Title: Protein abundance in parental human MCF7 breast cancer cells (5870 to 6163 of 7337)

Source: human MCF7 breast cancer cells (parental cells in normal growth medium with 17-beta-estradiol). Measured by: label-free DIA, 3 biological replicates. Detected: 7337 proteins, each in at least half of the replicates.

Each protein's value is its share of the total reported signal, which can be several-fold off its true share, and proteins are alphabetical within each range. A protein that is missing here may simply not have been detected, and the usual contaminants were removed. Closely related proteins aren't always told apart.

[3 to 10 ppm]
• ABCA2 – ATP-binding cassette sub-family A member 2
• ABCC5 – ATP-binding cassette sub-family C member 5
• ABCG2 – Broad substrate specificity ATP-binding cassette transporter ABCG2
• ABHD17B – Alpha/beta hydrolase domain-containing protein 17B
• ABHD5 – 1-acylglycerol-3-phosphate O-acyltransferase ABHD5
• ABL2 – Tyrosine-protein kinase ABL2
• ACACB – Acetyl-CoA carboxylase 2
• ACYP1 – Acylphosphatase-1
• ADAT1 – tRNA-specific adenosine deaminase 1
• ADCK5 – Uncharacterized aarF domain-containing protein kinase 5
• ADCY9 – Adenylate cyclase type 9
• ADGRG6 – Adhesion G-protein coupled receptor G6
• ADGRL2 – Adhesion G protein-coupled receptor L2
• AFAP1 – Actin filament-associated protein 1
• AGGF1 – Angiogenic factor with G patch and FHA domains 1
• AIRIM – AFG2-interacting ribosome maturation factor
• AJUBA – LIM domain-containing protein ajuba
• ALG3 – Dol-P-Man:Man(5)GlcNAc(2)-PP-Dol alpha-1,3-mannosyltransferase
• ANGEL2 – Protein angel homolog 2
• APPL2 – DCC-interacting protein 13-beta
• ARB2A – Cotranscriptional regulator ARB2A
• AREG – Amphiregulin
• ARHGAP19 – Rho GTPase-activating protein 19
• ARHGAP44 – Rho GTPase-activating protein 44
• ARHGEF26 – Rho guanine nucleotide exchange factor 26
• ASAP1 – Arf-GAP with SH3 domain, ANK repeat and PH domain-containing protein 1
• ASB6 – Ankyrin repeat and SOCS box protein 6
• ASRGL1 – Isoaspartyl peptidase/L-asparaginase
• ATP5PF – ATP synthase peripheral stalk subunit F6, mitochondrial
• ATP7A – Copper-transporting ATPase 1
• ATXN1L – Ataxin-1-like
• B3GALNT1 – UDP-GalNAc:beta-1,3-N-acetylgalactosaminyltransferase 1
• B3GLCT – Beta-1,3-glucosyltransferase
• BCL3 – B-cell lymphoma 3 protein
• BLM – RecQ-like DNA helicase BLM
• BMI1 – Polycomb complex protein BMI-1
• BRAF – Serine/threonine-protein kinase B-raf
• BRF1 – Transcription factor IIIB 90 kDa subunit
• BUB1 – Mitotic checkpoint serine/threonine-protein kinase BUB1
• C15orf39 – Uncharacterized protein C15orf39
• C19orf47 – Uncharacterized protein C19orf47
• C1orf226 – Uncharacterized protein C1orf226
• C2CD2L – Phospholipid transfer protein C2CD2L
• CA5B – Carbonic anhydrase 5B, mitochondrial
• CAB39L – Calcium-binding protein 39-like
• CABIN1 – Calcineurin-binding protein cabin-1
• CAMKK2 – Calcium/calmodulin-dependent protein kinase kinase 2
• CBFA2T2 – Protein CBFA2T2
• CBX2 – Chromobox protein homolog 2
• CBX6 – Chromobox protein homolog 6
• CCNC – Cyclin-C
• CCNY – Cyclin-Y
• CCP110 – Centriolar coiled-coil protein of 110 kDa
• CDAN1 – Codanin-1
• CDC42EP5 – Cdc42 effector protein 5
• CDKN1B – Cyclin-dependent kinase inhibitor 1B
• CENPN – Centromere protein N
• CENPO – Centromere protein O
• CEP350 – Centrosome-associated protein 350
• CEP78 – Centrosomal protein of 78 kDa
• CHD7 – Chromodomain-helicase-DNA-binding protein 7
• CHML – Rab proteins geranylgeranyltransferase component A 2
• CINP – Cyclin-dependent kinase 2-interacting protein
• CLN3 – Battenin
• COA1 – Cytochrome c oxidase assembly factor 1 homolog
• COBLL1 – Cordon-bleu protein-like 1
• CRIPT – Cysteine-rich PDZ-binding protein
• CRTC1 – CREB-regulated transcription coactivator 1
• CST3 – Cystatin-C
• CTH – Cystathionine gamma-lyase
• CYTH1 – Cytohesin-1
• DCUN1D4 – DCN1-like protein 4
• DDX43 – Probable ATP-dependent RNA helicase DDX43
• DEGS2 – Sphingolipid delta(4)-desaturase/C4-monooxygenase DES2
• DENND10 – DENN domain-containing protein 10
• DGUOK – Deoxyguanosine kinase, mitochondrial
• DHRSX – Polyprenol dehydrogenase
• DNM3 – Dynamin-3
• DOCK1 – Dedicator of cytokinesis protein 1
• DOCK5 – Dedicator of cytokinesis protein 5
• DPY19L4 – Probable C-mannosyltransferase DPY19L4
• DROSHA – Ribonuclease 3
• DYNLT3 – Dynein light chain Tctex-type 3
• EFR3A – Protein EFR3 homolog A
• EHD3 – EH domain-containing protein 3
• EIF5A2 – Eukaryotic translation initiation factor 5A-2
• ELL – RNA polymerase II elongation factor ELL
• EMC9 – ER membrane protein complex subunit 9
• ENTPD2 – Ectonucleoside triphosphate diphosphohydrolase 2
• ERBB2 – Receptor tyrosine-protein kinase erbB-2
• ERCC1 – DNA excision repair protein ERCC-1
• FANCG – Fanconi anemia group G protein
• FAT1 – Protocadherin Fat 1
• FBXL15 – F-box/LRR-repeat protein 15
• FBXL17 – F-box/LRR-repeat protein 17
• FBXO38 – F-box only protein 38
• FGFR1OP2 – FGFR1 oncogene partner 2
• FNDC3A – Fibronectin type-III domain-containing protein 3A
• FTL – Ferritin light chain
• GABARAP – Gamma-aminobutyric acid receptor-associated protein
• GALNT10 – Polypeptide N-acetylgalactosaminyltransferase 10
• GNAI1 – Guanine nucleotide-binding protein G(i) subunit alpha-1
• GPC6 – Glypican-6
• GPRASP2 – G-protein coupled receptor-associated sorting protein 2
• GPRIN1 – G protein-regulated inducer of neurite outgrowth 1
• GPSM2 – G-protein-signaling modulator 2
• GRHL1 – Grainyhead-like protein 1 homolog
• GTF2H5 – General transcription factor IIH subunit 5
• GTF2IRD1 – General transcription factor II-I repeat domain-containing protein 1
• GTF3A – Transcription factor IIIA
• H6PD – GDH/6PGL endoplasmic bifunctional protein
• HAUS7 – HAUS augmin-like complex subunit 7
• HCFC2 – Host cell factor 2
• HDAC7 – Histone deacetylase 7
• HJURP – Holliday junction recognition protein
• HLCS – Biotin--protein ligase
• HMGXB4 – HMG domain-containing protein 4
• HPGD – 15-hydroxyprostaglandin dehydrogenase [NAD(+)]
• HPS5 – BLOC-2 complex member HPS5
• HSD3B7 – 3 beta-hydroxysteroid dehydrogenase type 7
• HSPA12A – Heat shock 70 kDa protein 12A
• HYAL2 – Hyaluronidase-2
• ICMT – Protein-S-isoprenylcysteine O-methyltransferase
• IGFBP2 – Insulin-like growth factor-binding protein 2
• INO80C – INO80 complex subunit C
• INSR – Insulin receptor
• IRF6 – Interferon regulatory factor 6
• ITSN1 – Intersectin-1
• JUND – Transcription factor JunD
• KATNA1 – Katanin p60 ATPase-containing subunit A1
• KBTBD7 – Kelch repeat and BTB domain-containing protein 7
• KCTD18 – BTB/POZ domain-containing protein KCTD18
• KCTD2 – BTB/POZ domain-containing protein KCTD2
• KDF1 – Keratinocyte differentiation factor 1
• KDM3A – Lysine-specific demethylase 3A
• KPTN – KICSTOR complex protein kaptin
• LCMT2 – tRNA wybutosine-synthesizing protein 4
• LENG8 – Leukocyte receptor cluster member 8
• LIN37 – Protein lin-37 homolog
• LRR1 – Leucine-rich repeat protein 1
• LUZP1 – Leucine zipper protein 1
• MAF1 – Repressor of RNA polymerase III transcription MAF1 homolog
• MAN2C1 – Alpha-mannosidase 2C1
• MAPKAP1 – Target of rapamycin complex 2 subunit MAPKAP1
• MED11 – Mediator of RNA polymerase II transcription subunit 11
• MED31 – Mediator of RNA polymerase II transcription subunit 31
• MIS12 – Protein MIS12 homolog
• MMS22L – Protein MMS22-like
• MNX1 – Motor neuron and pancreas homeobox protein 1
• MORC4 – MORC family CW-type zinc finger protein 4
• MPDZ – Multiple PDZ domain protein
• MPLKIP – M-phase-specific PLK1-interacting protein
• MRS2 – Magnesium transporter MRS2 homolog, mitochondrial
• MSL3 – MSL complex subunit 3
• MTM1 – Myotubularin
• MTMR9 – Myotubularin-related protein 9
• MVP – Major vault protein
• MYO1F – Unconventional myosin-If
• MYO9B – Unconventional myosin-IXb
• NADK – NAD kinase
• NAXD – ATP-dependent (S)-NAD(P)H-hydrate dehydratase
• NCOA7 – Nuclear receptor coactivator 7
• NDUFC1 – NADH dehydrogenase [ubiquinone] 1 subunit C1, mitochondrial
• NDUFV3 – NADH dehydrogenase [ubiquinone] flavoprotein 3, mitochondrial
• NEMP1 – Nuclear envelope integral membrane protein 1
• NEPRO – Nucleolus and neural progenitor protein
• NF1 – Neurofibromin
• NFIB – Nuclear factor 1 B-type
• NKIRAS1 – NF-kappa-B inhibitor-interacting Ras-like protein 1
• NOMO1 – BOS complex subunit NOMO1
• NRCAM – Neuronal cell adhesion molecule
• OGFOD3 – 2-oxoglutarate and iron-dependent oxygenase domain-containing protein 3
• ORMDL2 – ORM1-like protein 2
• OSBPL5 – Oxysterol-binding protein-related protein 5
• P3H3 – Prolyl 3-hydroxylase 3
• PAN2 – PAN2-PAN3 deadenylation complex catalytic subunit PAN2
• PANK2 – Pantothenate kinase 2, mitochondrial
• PARP9 – Protein mono-ADP-ribosyltransferase PARP9
• PASK – PAS domain-containing serine/threonine-protein kinase
• PCBD2 – Pterin-4-alpha-carbinolamine dehydratase 2
• PCGF2 – Polycomb group RING finger protein 2
• PDK1 – [Pyruvate dehydrogenase (acetyl-transferring)] kinase isozyme 1, mitochondrial
• PEDS1 – Plasmanylethanolamine desaturase 1
• PGR – Progesterone receptor
• PIGG – GPI ethanolamine phosphate transferase 2, catalytic subunit
• PIGX – GPI alpha-1,4-mannosyltransferase I, stabilizing subunit
• PKNOX1 – Homeobox protein PKNOX1
• PLCB1 – 1-phosphatidylinositol 4,5-bisphosphate phosphodiesterase beta-1
• PLPP6 – Polyisoprenoid diphosphate/phosphate phosphohydrolase PLPP6
• PLSCR3 – Phospholipid scramblase 3
• PLXDC2 – Plexin domain-containing protein 2
• PMS1 – PMS1 protein homolog 1
• POFUT2 – GDP-fucose protein O-fucosyltransferase 2
• POMK – Protein O-mannose kinase
• PPP1R13B – Apoptosis-stimulating of p53 protein 1
• PPP1R2 – Protein phosphatase inhibitor 2
• PRDM10 – PR domain zinc finger protein 10
• PRKAR2B – cAMP-dependent protein kinase type II-beta regulatory subunit
• PRMT9 – Protein arginine N-methyltransferase 9
• PRNP – Major prion protein
• PROSER1 – Proline and serine-rich protein 1
• PSMC3IP – Homologous-pairing protein 2 homolog
• PSRC1 – Proline/serine-rich coiled-coil protein 1
• PTPN12 – Tyrosine-protein phosphatase non-receptor type 12
• PWWP2B – PWWP domain-containing protein 2B
• PXK – PX domain-containing protein kinase-like protein
• PYROXD1 – Pyridine nucleotide-disulfide oxidoreductase domain-containing protein 1
• RAB3IP – Rab-3A-interacting protein
• RAB4B – Ras-related protein Rab-4B
• RAD17 – Cell cycle checkpoint protein RAD17
• RAD54B – DNA repair and recombination protein RAD54B
• RAMAC – RNA guanine-N7 methyltransferase activating subunit
• RARA – Retinoic acid receptor alpha
• RASA2 – Ras GTPase-activating protein 2
• RBM6 – RNA-binding protein 6
• RC3H1 – Roquin-1
• RCHY1 – RING finger and CHY zinc finger domain-containing protein 1
• RELL1 – RELT-like protein 1
• RGS3 – Regulator of G-protein signaling 3
• RLF – Zinc finger protein Rlf
• RNF167 – E3 ubiquitin-protein ligase RNF167
• RPUSD1 – RNA pseudouridylate synthase domain-containing protein 1
• RPUSD4 – Pseudouridylate synthase RPUSD4, mitochondrial
• RYR3 – Ryanodine receptor 3
• SCAPER – S phase cyclin A-associated protein in the endoplasmic reticulum
• SCYL3 – Protein-associating with the carboxyl-terminal domain of ezrin
• SEC14L2 – SEC14-like protein 2
• SEMA6D – Semaphorin-6D
• SERPING1 – Plasma protease C1 inhibitor
• SHKBP1 – SH3KBP1-binding protein 1
• SIAH2 – E3 ubiquitin-protein ligase SIAH2
• SINHCAF – SIN3-HDAC complex-associated factor
• SIPA1L1 – Signal-induced proliferation-associated 1-like protein 1
• SIX4 – Homeobox protein SIX4
• SLC19A2 – Thiamine transporter 1
• SLC25A21 – Mitochondrial 2-oxodicarboxylate carrier
• SLC37A4 – Glucose-6-phosphate exchanger SLC37A4
• SLC39A1 – Zinc transporter ZIP1
• SLC5A3 – Sodium/myo-inositol cotransporter
• SLC7A6OS – Probable RNA polymerase II nuclear localization protein SLC7A6OS
• SLCO4A1 – Solute carrier organic anion transporter family member 4A1
• SMAD1 – Mothers against decapentaplegic homolog 1
• SNX21 – Sorting nexin-21
• SNX33 – Sorting nexin-33
• SP3 – Transcription factor Sp3
• SPATA33 – Spermatogenesis-associated protein 33
• SPINDOC – Spindlin interactor and repressor of chromatin-binding protein
• SRGAP1 – SLIT-ROBO Rho GTPase-activating protein 1
• STK32C – Serine/threonine-protein kinase 32C
• SULT1A3/SULT1A4 – Sulfotransferase 1A3
• SUPT7L – STAGA complex 65 subunit gamma
• SUV39H2 – Histone-lysine N-methyltransferase SUV39H2
• SVIL – Supervillin
• SYNPO2 – Synaptopodin-2
• TADA2B – Transcriptional adapter 2-beta
• TAF1 – Transcription initiation factor TFIID subunit 1
• TBC1D9 – TBC1 domain family member 9
• TCEA3 – Transcription elongation factor A protein 3
• TEAD3 – Transcriptional enhancer factor TEF-5
• TEFM – Transcription elongation factor, mitochondrial
• TEX30 – Testis-expressed protein 30
• TFAP2A – Transcription factor AP-2-alpha
• TFDP1 – Transcription factor Dp-1
• TIMP1 – Metalloproteinase inhibitor 1
• TMEM167B – Protein kish-B
• TMEM259 – Membralin
• TMEM63A – Mechanosensitive cation channel TMEM63A
• TMLHE – Trimethyllysine dioxygenase, mitochondrial
• TNS3 – Tensin-3
• TOMM7 – Mitochondrial import receptor subunit TOM7 homolog
• TOP3B – DNA topoisomerase 3-beta-1
• TRAM1 – Translocating chain-associated membrane protein 1
• TRIM21 – E3 ubiquitin-protein ligase TRIM21
• TRIM32 – E3 ubiquitin-protein ligase TRIM32
• TRMT10A – tRNA methyltransferase 10 homolog A
• TRPT1 – tRNA 2'-phosphotransferase 1
• TSC22D1 – TSC22 domain family protein 1
• TUT7 – Terminal uridylyltransferase 7
• TYW1 – S-adenosyl-L-methionine-dependent tRNA 4-demethylwyosine synthase TYW1
• TYW3 – tRNA wybutosine-synthesizing protein 3 homolog
• UBE2J2 – Ubiquitin-conjugating enzyme E2 J2
• USP1 – Ubiquitin carboxyl-terminal hydrolase 1
• USP38 – Ubiquitin carboxyl-terminal hydrolase 38
• USP43 – Ubiquitin carboxyl-terminal hydrolase 43
• WDR45 – WD repeat domain phosphoinositide-interacting protein 4
• WDR7 – WD repeat-containing protein 7
• WDR81 – WD repeat-containing protein 81
• WDR83 – WD repeat domain-containing protein 83
• YBEY – Endoribonuclease YbeY
• ZCCHC3 – Zinc finger CCHC domain-containing protein 3
• ZDHHC5 – Palmitoyltransferase ZDHHC5
• ZMIZ2 – Zinc finger MIZ domain-containing protein 2
• ZNF668 – Zinc finger protein 668
• ZNF740 – Zinc finger protein 740